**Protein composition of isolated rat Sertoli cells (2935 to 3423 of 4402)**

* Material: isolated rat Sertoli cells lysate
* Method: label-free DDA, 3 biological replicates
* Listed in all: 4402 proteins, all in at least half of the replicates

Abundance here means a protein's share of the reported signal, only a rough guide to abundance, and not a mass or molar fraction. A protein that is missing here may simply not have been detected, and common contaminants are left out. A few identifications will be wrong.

Ngly1 [Q5XI55]: 14 ppm; Kif11 [F1MAB8]: 14 ppm; Xpo6 [G3V858]: 14 ppm; Zfp259 [D3ZWN1]: 14 ppm; Wdr7 [Q9ERH3]: 14 ppm; Patl1 [B5DF93]: 14 ppm; Mrpl38 [Q5PQN9]: 14 ppm; Usp25 [D4ACD3]: 14 ppm; Fbxl19 [A0A0G2KB30]: 14 ppm.
Lyrm4 [D3ZYM7]: 14 ppm; RGD1305350 [D3ZLT7]: 14 ppm; Son [F1MAQ7]: 14 ppm; Prkd1 [A0A0G2K928]: 14 ppm; Rps21 [A0A0G2JXC3]: 14 ppm; Lin9 [M0R885]: 14 ppm; Bpi [Q6AXU0]: 14 ppm; Ergic2 [A0A0G2JYN4]: 14 ppm; Tra2b [P62997]: 14 ppm.
Dnajc10 [Q498R3]: 14 ppm; RGD1560927 [A0A0U1RRX5]: 14 ppm; Ankle2 [A0A0G2JXE5]: 14 ppm; Atp5if1 [Q03344]: 14 ppm; Aldh1a2 [Q63639]: 14 ppm; Cpsf6 [D3ZPL1]: 14 ppm; Srsf9 [Q5PPI1]: 14 ppm; Trim2 [D3ZM62]: 14 ppm; Osbpl8 [A0A0G2JXN8]: 14 ppm.
Smarcc2 [D4A510]: 14 ppm; Stt3b [B2RYD7]: 14 ppm; LOC103692829 [A0A0G2JXD0]: 14 ppm; Btf3l4 [D4A3I4]: 14 ppm; Clip1 [A0A0G2K681]: 14 ppm; Trmt10a [A0A0G2K1N0]: 14 ppm; Hdgfl2 [Q925G1]: 14 ppm; Dnmt3a [Q1LZ53]: 14 ppm; Hmgcl [P97519]: 14 ppm.
Wt1 [D3ZJ55]: 14 ppm; LOC102549011 [M0R6R9]: 14 ppm; Gtse1 [D3ZPA8]: 14 ppm; Lsg1 [Q5BJT6]: 14 ppm; Polr3b [D3ZV30]: 14 ppm; Tmem41b [Q5FVN2]: 14 ppm; Fuca2 [Q6AYS4]: 14 ppm; Fibronectin (P97624): 14 ppm; Taf9 [A0A096MJG1]: 14 ppm.
Pxdn [A0A0G2JWB6]: 14 ppm; Smap1 [M0RC57]: 14 ppm; Dazl [A0A0G2JYV3]: 14 ppm; LOC102556337 [A0A0G2K2M2]: 14 ppm; Wdr70 [Q5EB92]: 14 ppm; Ralbp1 [A0A0G2K694]: 14 ppm; Ppil2 [Q5RKH8]: 14 ppm; Ctnnbl1 [Q4V8K2]: 14 ppm; RGD1310335 [D3ZF50]: 14 ppm.
Inpp5a [D3ZZX1]: 14 ppm; Txndc2 [Q5XHX6]: 13 ppm; Notch2 [G3V8G9]: 13 ppm; Tacc2 [A0A0G2K598]: 13 ppm; Mecr [A0A140TAE6]: 13 ppm; Wdr62 [F1M5K2]: 13 ppm; Cenpa [B2RZ23]: 13 ppm; Rbm25l1 [D3Z8R4]: 13 ppm; Yrdc [Q499R4]: 13 ppm.
Usp46 [A0A0G2K2V1]: 13 ppm; Brd4 [A0A0G2JYV0]: 13 ppm; Nfatc2ip [Q6AYG7]: 13 ppm; Setd3 [G3V6U9]: 13 ppm, detected in 2 of 3; Psmf1 [F1M7S2]: 13 ppm; Spaca1 [D3Z9F9]: 13 ppm; Rprd2 [A0A0G2JTD1]: 13 ppm; Gpd1l [D3ZAP9]: 13 ppm; Tekt2 [Q6AYM2]: 13 ppm.
Shroom3 [F1LP26]: 13 ppm; Tpx2 [D3ZA78]: 13 ppm; Rcn1 [D3ZUB0]: 13 ppm; Eif4e [P63074]: 13 ppm; Spats2 [F1LX68]: 13 ppm; Snrpb2 [B5DEQ4]: 13 ppm; Thumpd1 [Q5M943]: 13 ppm; Lipe [G3V8R5]: 13 ppm; Gid8 [Q6YDN8]: 13 ppm.
Calcoco1 [A0A0G2K0S1]: 13 ppm; Sympk [A0A0G2K1E5]: 13 ppm; Sept8 [A0A0G2K7G7]: 13 ppm; Ranbp17 [A0A0G2KAF6]: 13 ppm; Ntmt1 [Q5BJX0]: 13 ppm; Ankrd13a [Q5U313]: 13 ppm; Xrn2 [D4A914]: 13 ppm; Sec24d [A0A0G2QC63]: 13 ppm; Sdad1 [Q5XIQ5]: 13 ppm.
Glipr1l1 [D3ZI91]: 13 ppm; Nosip [D3ZH12]: 13 ppm; RGD1304587 [B1WC47]: 13 ppm; Chmp4bl1 [D4A9Z8]: 13 ppm; Rcn2 [Q62703]: 13 ppm; Gna14 [Q5EAP4]: 13 ppm; Ppp1r8 [B1WC70]: 13 ppm; Ipo13 [Q496Z3]: 13 ppm; Wdr91 [B2RYI0]: 13 ppm.
Aard [Q91ZF7]: 13 ppm; Fkbp6 [D3ZQF4]: 13 ppm; Sufu [Q4V8C6]: 13 ppm; Nxn [D4A0M2]: 13 ppm; Trmt1 [A0A140UHW6]: 13 ppm; Txndc9 [Q5M8C7]: 13 ppm; Glyctk [Q0VGK3]: 13 ppm; Sdpr [SDPR_RAT]: 13 ppm; Stk11 [D4AE59]: 13 ppm, detected in 2 of 3.
Mlycd [Q920F5]: 13 ppm; Drap1 [A0JPP1]: 13 ppm; Serpina5 [F7EMJ6]: 13 ppm; Specc1l [Q2KN99]: 13 ppm; Lrrfip2 [Q4V7E8]: 13 ppm; Focad [F1LU27]: 13 ppm; Fabp4 [A0A0G2K586]: 12 ppm; Gnpnat1 [B1H249]: 12 ppm; Smarcc1 [A0A0G2K9D6]: 12 ppm.
Pithd1 [D4ABS5]: 12 ppm; Wdr33 [F1LT09]: 12 ppm; Sar1b [Q5HZY2]: 12 ppm; LOC100359539 [D4A7M6]: 12 ppm; Faf1 [F1LSQ0]: 12 ppm; Lmna [G3V8L3]: 12 ppm; Spast [A0A0G2K590]: 12 ppm; Esd [B0BNE5]: 12 ppm; Tars2 [Q68FW7]: 12 ppm.
Uggt2 [A0A0G2JYD3]: 12 ppm; Limch1 [F1M392]: 12 ppm; Dnaaf2 [Q5FVL7]: 12 ppm; Lsm8 [B2RZB6]: 12 ppm; Fam3c [A0A0G2JUB0]: 12 ppm; Shtn1 [A0A0G2K9C4]: 12 ppm; Cdk13 [F1M1X9]: 12 ppm; Sf3b4 [Q6AYL5]: 12 ppm; Pam16 [D3ZZV1]: 12 ppm.
Gprc5a [A1A5R2]: 12 ppm; Tsg101 [Q6IRE4]: 12 ppm; LOC100912585 [E9PTH2]: 12 ppm; Tfg [Q6AYR1]: 12 ppm; Mtdh [Q9Z1W6]: 12 ppm; Zfp687 [D3ZT56]: 12 ppm; Cpsf1 [B5DEL2]: 12 ppm; Armc9 [A0A0G2K9J8]: 12 ppm; Baz1b [G3V661]: 12 ppm.
Hormad1 [D3ZWE7]: 12 ppm; Scai [F1M3P6]: 12 ppm; RGD1562502 [B2RYV5]: 12 ppm; Mpa2l [F1LW83]: 12 ppm; Impdh1 [A0A0A0MXZ8]: 12 ppm; Tmsb10 [P63312]: 12 ppm; Tbc1d13 [D4AEG7]: 12 ppm; Ddx54 [D3ZHY6]: 12 ppm; Usp10 [Q3KR59]: 12 ppm.
Wrnip1 [Q8CG07]: 12 ppm; Aptx [Q8K4H4]: 12 ppm; Jmy [M0R8J3]: 12 ppm; Crot [A0A0G2JZK8]: 12 ppm; Usp30 [A0A0G2K3K1]: 12 ppm; Nsun2 [D4A3S8]: 12 ppm; Ikbip [Q5EAJ6]: 12 ppm; Synrg [Q9JKC9]: 12 ppm; Celf1 [Q4QQT3]: 12 ppm.
Sp1 [Q01714]: 12 ppm; Map7d1 [D4A644]: 12 ppm; Manba [Q4FZV0]: 12 ppm; Pogz [A0A0G2JY58]: 12 ppm; Rdx [Q5PQK5]: 11 ppm; Tox4 [Q66HT2]: 11 ppm; Tnpo1 [F1LQP9]: 11 ppm; Thoc7 [F1LXS6]: 11 ppm; Macf1 [A0A0G2K9T4]: 11 ppm.
Ide [A0A0G2K7Q7]: 11 ppm; Isoc2b [M0RAK2]: 11 ppm; Rfc4 [B4F778]: 11 ppm; Cdk6 [F1MA87]: 11 ppm; Nat10 [G3V752]: 11 ppm; Bptf [A0A0G2K7N8]: 11 ppm; Lypla2 [Q9QYL8]: 11 ppm; Hebp1 [B4F7C7]: 11 ppm; Prpf3 [A0A0G2JTI7]: 11 ppm.
Sun1 [A0A0G2K016]: 11 ppm; Dkkl1 [D4A444]: 11 ppm; Hook1 [D3ZB48]: 11 ppm; Mex3d [F1M5V7]: 11 ppm; Ormdl2 [D4A2I4]: 11 ppm; Mapre3 [Q5XIT1]: 11 ppm; Npm3 [D3ZYK9]: 11 ppm; Htra2 [B0BNB9]: 11 ppm; Pabpc4 [G3V9N0]: 11 ppm.
Smarcad1 [D3Z9Z9]: 11 ppm; Ttc12 [Q68FR0]: 11 ppm; Wdr3 [D4A106]: 11 ppm; Tacc1 [A0A0G2K9K2]: 11 ppm; Psmd10 [Q9Z2X3]: 11 ppm; Dmac2l [Q5XIM4]: 11 ppm; Tiprl [A2VCX1]: 11 ppm; Hax1 [B8YDD0]: 11 ppm; Ppp6r1 [A0A0G2JTK4]: 11 ppm.
MGC95210 [Q4FZS5]: 11 ppm; Dctpp1 [Q91VC0]: 11 ppm, detected in 2 of 3; Gcat [A0A0G2K2Q2]: 11 ppm; Ndufaf2 [A0A0G2JZF6]: 11 ppm; Sycp2 [O70608]: 11 ppm; Ulk4 [M0R685]: 11 ppm; Paox [D3Z8W0]: 11 ppm; Clcn2 [P35525]: 11 ppm; Atp1b3 [Q63377]: 11 ppm.
Arpc1a [Q99PD4]: 11 ppm; Ptcd3 [A0A0G2JU15]: 11 ppm; Abcf1 [Q6MG08]: 11 ppm; Bin2 [Q68FR2]: 11 ppm; Renbp [P51607]: 11 ppm; Tubal3 [F1LUM5]: 11 ppm; Gca [D3ZYI0]: 11 ppm; Zfp219 [Q66H48]: 11 ppm; Mob2 [D3ZLX3]: 11 ppm.
Oard1 [A0A0G2K831]: 11 ppm; Nme3 [Q99NI1]: 11 ppm; Cox6b2 [Q6YFQ1]: 11 ppm; Mgea5 [A0A0H2UI10]: 11 ppm; Mrc1 [D3ZD31]: 11 ppm; Lmf2 [A1L1J9]: 11 ppm; Syce1 [Q5XHZ2]: 11 ppm; Atp5pf [P21571]: 11 ppm, detected in 2 of 3; Rtf2 [Q3T1J8]: 11 ppm.
Rab3gap1 [A0A0G2JXA1]: 11 ppm; Tbl1xr1 [D3ZNF4]: 11 ppm; Tmem254 [Q5U220]: 11 ppm; Heatr5b [F1LST0]: 10 ppm; Pelp1 [Q56B11]: 10 ppm, detected in 2 of 3; Taf5 [D3ZH66]: 10 ppm, detected in 2 of 3; Uimc1 [A0A0G2K556]: 10 ppm; Luc7l3 [D3ZFB2]: 10 ppm; Prkcb [A0A0G2K5Q0]: 10 ppm.
gr [A8IRI3]: 10 ppm; Faah [P97612]: 10 ppm; Zwint [Q8VIL3]: 10 ppm; Ttc19 [D4A6D7]: 10 ppm; Spata9 [D3ZFQ7]: 10 ppm; Fxn [A0A0A0MXX7]: 10 ppm; Tdp1 [A0A0H2UHC3]: 10 ppm; Arfgef2 [Q7TSU1]: 10 ppm; Ctbp1 [A0A0H2UI20]: 10 ppm.
Sdf4 [A0A0G2JSR9]: 10 ppm; Far1 [A0A096MJW2]: 10 ppm; Calr3 [Q6AYG8]: 10 ppm; Dot1l [D3ZCP0]: 10 ppm; Ddx43 [M0R9C6]: 10 ppm; Nudt16l1 [B0BNG7]: 10 ppm; Fkbpl [Q6MG81]: 10 ppm; Rnps1 [Q6AYK1]: 10 ppm; Rnf123 [F1LMI7]: 10 ppm.
Uncharacterized protein CXorf49 homolog (Q3KR64): 10 ppm; Dnajb6 [Q6AYU3]: 10 ppm; Hccs [D3ZL85]: 10 ppm; Amph [A0A0G2JX32]: 10 ppm; Srpk1 [Q4KLN3]: 10 ppm; Sdf2 [D4A4H5]: 10 ppm; Pak3 [Q62829]: 10 ppm; Med17 [D4ABU0]: 10 ppm; Pin1 [B0BNL2]: 10 ppm.
Akap8 [Q63014]: 10 ppm; Tex33 [Q6AY51]: 10 ppm; Racgap1 [B2GV02]: 10 ppm; Cchcr1 [A0A0G2K6P2]: 9.9 ppm, detected in 2 of 3; Ift52 [A0A0G2K177]: 9.9 ppm; Slc25a17 [B2GUY8]: 9.9 ppm; Ifitm2 [Q9R175]: 9.9 ppm; Ift46 [Q6AXQ9]: 9.9 ppm; Gar1 [Q6AYA1]: 9.9 ppm.
Pelo [Q5XIP1]: 9.9 ppm; Nudt18 [B0BNL9]: 9.9 ppm; Nsmce2 [A0A0G2JW49]: 9.9 ppm; Dvl1 [Q9WVB9]: 9.9 ppm; Psmd4 [Q9ESH1]: 9.9 ppm; Rpl39 [A0A0H2UI11]: 9.8 ppm; Synpo [A0A0H2UHQ9]: 9.8 ppm; Col16a1 [F1LND0]: 9.8 ppm; Chrac1 [D3ZAR9]: 9.8 ppm.
Atxn2 [F1M049]: 9.8 ppm; Unc45a [Q32PZ3]: 9.8 ppm; Ppan [Q5FVQ2]: 9.8 ppm; Uap1l1 [B5DEH4]: 9.8 ppm; Rab8b [B0BMV5]: 9.8 ppm; Thtpa [A0A0G2JTF6]: 9.7 ppm; Kat7 [A0A0G2K9F0]: 9.7 ppm; Moap1 [Q5BJV6]: 9.7 ppm; Dtymk [D3ZUJ5]: 9.7 ppm.
Thoc6 [Q6AY87]: 9.7 ppm; Fgfr1op [FR1OP_RAT]: 9.7 ppm; Epb41 [A0A0G2K161]: 9.7 ppm; Fip1l1 [A0A0G2K376]: 9.7 ppm; Adam4 [Q3B7V9]: 9.7 ppm; Ppp3cc [E2CWF0]: 9.7 ppm; Ncapd2 [A0A0G2JWH3]: 9.7 ppm; Nceh1 [B2GV54]: 9.7 ppm; Ptbp1 [D3ZB30]: 9.6 ppm.
Mrps27 [D4A3E8]: 9.6 ppm; Pex16 [A0A0G2JWT6]: 9.6 ppm; Fut8 [D4IGX4]: 9.6 ppm; Kcmf1 [B2RZ97]: 9.6 ppm; Camk2g [P11730]: 9.6 ppm; Man2a2 [D4A4J3]: 9.5 ppm; Ubr5 [Q62671]: 9.5 ppm; Dynll2 [Q78P75]: 9.5 ppm; Cog2 [D3ZT01]: 9.4 ppm.
Pdap1 [Q62785]: 9.4 ppm; Kctd19 [F1LYX1]: 9.4 ppm; Trappc3 [Q5U1Z2]: 9.4 ppm; Elp2 [Q496Z0]: 9.4 ppm; Smarcb1 [Q4KLI0]: 9.3 ppm; Edrf1 [A0A0G2K4K6]: 9.3 ppm; Mrps22 [Q0D2L2]: 9.3 ppm; Sec24a [D3ZZA8]: 9.3 ppm; Tsga10 [B4F7B1]: 9.3 ppm.
Rnmt [Q5U2U7]: 9.3 ppm; Snap23 [M0R4V3]: 9.3 ppm; Gtf2f1 [Q6AY96]: 9.3 ppm; Gde1 [Q9JL55]: 9.3 ppm; Nolc1 [P41777]: 9.2 ppm; Gyg1 [A0A0G2JXP1]: 9.2 ppm; Fxr2 [B1H2A6]: 9.2 ppm; Rpl37a [A0A0H2UHU1]: 9.1 ppm; Epb41l5 [D3ZK45]: 9.1 ppm.
Bax [G3V8T9]: 9.1 ppm; Nlrp4 [A0A0G2JZV0]: 9.1 ppm; Mycbp [D4A7F2]: 9.1 ppm; Taf8 [D3ZY89]: 9.1 ppm; Nt5dc1 [B1WC66]: 9.1 ppm; Bles03 [Q566Q8]: 9.1 ppm; Stam2 [Q5XHY7]: 9.1 ppm; Cep290 [A0A0G2K715]: 9.1 ppm; Chtf18 [D4AC99]: 9 ppm.
Pdcl3 [Q4KLJ8]: 9 ppm; Tgfb1i1 [Q99PD6]: 9 ppm; Tmem30a [A0A0G2JXG3]: 9 ppm; Gas7 [A0A0G2JT50]: 9 ppm; LOC103692579 [A0A0G2JX30]: 9 ppm; Ttc30a2 [T30A2_RAT]: 9 ppm; Plcb3 [Q99JE6]: 9 ppm; Ehmt1 [A0A0G2K889]: 8.9 ppm; Mrps9 [B0BN68]: 8.9 ppm.
Ago2 [F1LRP7]: 8.9 ppm; Ncbp1 [Q56A27]: 8.9 ppm; Fsd1l [A0A0G2JZ60]: 8.9 ppm; Capg [Q6AYC4]: 8.8 ppm; Pbrm1 [D3ZT52]: 8.7 ppm; Rbms2 [A0A0G2JYJ7]: 8.7 ppm; Vps33b [Q63616]: 8.7 ppm; Dnajc21 [A0A0G2QC19]: 8.7 ppm; Xab2 [Q99PK0]: 8.7 ppm.
Sdr39u1 [D3ZYY0]: 8.7 ppm; Katnb1 [B1WBN6]: 8.7 ppm; Hspg2 [F1LTJ5]: 8.7 ppm; Ehmt2 [A0A0G2JTA5]: 8.7 ppm; RGD1562399 [D3ZAS1]: 8.7 ppm; Grb2 [P62994]: 8.7 ppm; Hdac2 [B1WBY8]: 8.6 ppm; Srsf10 [Q4KM38]: 8.6 ppm; Polr2g [P62489]: 8.6 ppm.
Capn11 [D3ZXF4]: 8.6 ppm; Ubap2l [E9PTR4]: 8.6 ppm; Gopc [B4F775]: 8.6 ppm; Tom1l2 [A0A0G2K9L2]: 8.5 ppm; Maats1 [D3ZBC9]: 8.5 ppm; Ephx1 [P07687]: 8.5 ppm; Ssu72 [Q4KLK9]: 8.5 ppm; Prpf40b [F1LTJ8]: 8.5 ppm; Urb2 [D4AAN0]: 8.5 ppm.
Mki67 [D4A0Y6]: 8.5 ppm; Synj1 [Q62910]: 8.5 ppm, detected in 2 of 3; Yif1b [G3V9N6]: 8.5 ppm; Fabp5 [P55053]: 8.4 ppm; Dnah7 [A0A0G2JYD0]: 8.4 ppm; Ubxn6 [A0A0G2K012]: 8.4 ppm; Nedd4l [A0A0G2JXP3]: 8.4 ppm; Fam98a [Q5FWT1]: 8.4 ppm; Rbm42 [A0A0G2JXM6]: 8.4 ppm.
Mrps34 [D4ABM5]: 8.4 ppm; Micu1 [A0A0G2K0T5]: 8.4 ppm; RGD1561671 [D3Z949]: 8.4 ppm, detected in 2 of 3; Rbmx [Q4V898]: 8.4 ppm; Lgals3 [A0A0G2JXB1]: 8.3 ppm; Rnf2 [A0A0G2JTP7]: 8.3 ppm; Filip1l [D4A900]: 8.3 ppm; Katnal1 [Q5XIK7]: 8.3 ppm; Otulin [B0BMY6]: 8.3 ppm.
Ttc1 [Q66H09]: 8.3 ppm; Cpsf2 [D3Z9E6]: 8.3 ppm; Tra2a [B1WC25]: 8.3 ppm; Polr2e [B0BNE2]: 8.3 ppm; Nipbl [A0A0G2K0J4]: 8.3 ppm; Fbxo30 [Q5XI67]: 8.3 ppm; Kif9 [D4A8G1]: 8.3 ppm; Arhgap29 [F1LPZ1]: 8.3 ppm; Dhx36 [D4A2Z8]: 8.3 ppm.
Fam98b [D4AE02]: 8.3 ppm; Gak [F1LMD9]: 8.2 ppm; Qrich1 [A0A0G2JX16]: 8.2 ppm; Arid1a [D4A3E3]: 8.2 ppm; Kras [A0JN17]: 8.2 ppm; Rplp1 [P19944]: 8.2 ppm; Cabyr [M0R8P3]: 8.2 ppm; Sirt3 [B2RZ31]: 8.2 ppm; Ube2d2 [P62839]: 8.2 ppm.
Cap2 [P52481]: 8.2 ppm; Wac [G3XEV5]: 8.1 ppm, detected in 2 of 3; Bspry [B2GVA0]: 8.1 ppm; Sbno1 [A0A0G2K3C0]: 8.1 ppm; Enthd1 [B3DMA3]: 8.1 ppm; Lpin2 [A0A0G2JY62]: 8.1 ppm; Smad3 [P84025]: 8 ppm; Zc3h4 [D3ZVW3]: 8 ppm; Galnt2 [B5DF50]: 8 ppm.
Dnal1 [A0A096MJZ0]: 8 ppm; Smpd5 [D3ZL06]: 8 ppm; B4galt7 [A0A0G2K4C0]: 8 ppm; Uaca [A0A0G2JT68]: 8 ppm; Slc33a1 [Q6AYY8]: 8 ppm, detected in 2 of 3; Mnat1 [Q8CIR5]: 8 ppm; Vps37a [Q4V794]: 8 ppm; Rap1b [Q62636]: 8 ppm; Hist2h2ab [D3ZWE0]: 7.9 ppm, detected in 2 of 3.
Mrpl19 [D4A4A9]: 7.9 ppm; Chaf1b [Q4V8B4]: 7.9 ppm; Tmx3 [M0R402]: 7.9 ppm; Tbl1x [B2RZA6]: 7.9 ppm; Rabl2a [A0A0G2QC52]: 7.9 ppm, detected in 2 of 3; Gnl3 [Q811S9]: 7.9 ppm; Pabpc6 [B5DF80]: 7.9 ppm; Gapdhs [Q9ESV6]: 7.8 ppm; Exosc8 [A0A0G2K5A0]: 7.8 ppm.
Tnik [A0A0G2K490]: 7.8 ppm; Rabggtb [F1LSM6]: 7.8 ppm; Ppil1 [Q4KLI4]: 7.8 ppm; Hmgb3 [B0BN99]: 7.8 ppm; Chd3 [F1LPP8]: 7.8 ppm; Wdfy3 [A0A0G2K9M4]: 7.8 ppm; Rps15 [P62845]: 7.8 ppm; Snf8 [Q5RK19]: 7.8 ppm; Pcbp3 [Q6AY48]: 7.8 ppm.
Ppp1r9b [O35274]: 7.8 ppm; Med23 [A0A0H2UHV2]: 7.7 ppm, detected in 2 of 3; Fhl2 [O35115]: 7.7 ppm; Nck2 [D4A3M8]: 7.7 ppm; Hacd2 [D3ZHG0]: 7.7 ppm; Pkn1 [Q63433]: 7.7 ppm; Grb14 [A0A0G2K3B0]: 7.7 ppm; Rfc1 [D3ZFT1]: 7.7 ppm; Ttc5 [Q5BK48]: 7.7 ppm.
Lsm14b [A0A0G2JZY0]: 7.7 ppm; Eif2s3y [C9WPN6]: 7.7 ppm; Rfx2 [A0A0G2K7V5]: 7.7 ppm; Osbpl1a [A0A0G2K327]: 7.6 ppm; Nedd1 [D3ZAH3]: 7.6 ppm, detected in 2 of 3; Pitpnb [D3ZCD4]: 7.6 ppm; Aqp7 [P56403]: 7.6 ppm; Mrpl45 [D4A104]: 7.6 ppm; Prcc [B2RYA6]: 7.6 ppm.
Dpy19l2 [M0RC58]: 7.6 ppm; Fhl1 [Q9WUH4]: 7.6 ppm; Efcab6 [F1LZH7]: 7.6 ppm; Nup88 [O08658]: 7.6 ppm; H3f3b [B0BMY8]: 7.6 ppm, detected in 2 of 3; Fam71a [D3ZUI0]: 7.6 ppm; Eif3k [A0A0G2JU77]: 7.6 ppm; Flt4 [G3V6B7]: 7.6 ppm; Pcid2 [B1H263]: 7.6 ppm.
Mrpl37 [Q6AXT0]: 7.5 ppm; Sipa1l3 [F1LYG2]: 7.5 ppm; Allc [Q6AYP0]: 7.5 ppm; Coro1c [G3V624]: 7.5 ppm; Mrpl48 [D3ZDX7]: 7.5 ppm; Igf1r [A0A140TAB8]: 7.5 ppm; Supt6h [A0A0G2K0J0]: 7.5 ppm; Cdyl [Q6AYK9]: 7.4 ppm; Uncharacterized protein C16orf71 homolog (CP071_RAT): 7.4 ppm.
LOC100361913 [D3ZE02]: 7.4 ppm; Iscu [B2RZ79]: 7.4 ppm; Bbs7 [Q66H90]: 7.4 ppm; Pold3 [Q4V7D0]: 7.4 ppm; Raver1 [Q5XI28]: 7.4 ppm; Adam3a [A0A0G2JX23]: 7.3 ppm; LOC688321 [M0RCW1]: 7.3 ppm; Ehd3 [A0A0G2JTH6]: 7.3 ppm; Lsm4 [D4A2C6]: 7.3 ppm.
Akap17a [B2RYB9]: 7.3 ppm; Smarcd1 [D3ZBS9]: 7.3 ppm; Pnpla6 [D3ZRF6]: 7.3 ppm.